== WD repeat-containing protein 11 (WDR11), Bos taurus ==

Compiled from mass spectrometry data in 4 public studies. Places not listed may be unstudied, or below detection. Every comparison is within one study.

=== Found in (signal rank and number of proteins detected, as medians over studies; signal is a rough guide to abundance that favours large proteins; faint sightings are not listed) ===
granulosa cells	no. 2100 of 4100 (1 study)
arcuate nucleus	no. 2200 of 4300 (1 study)
kidney	no. 3100 of 5200 (1 study)
myoblasts	no. 3100 of 4800 (1 study)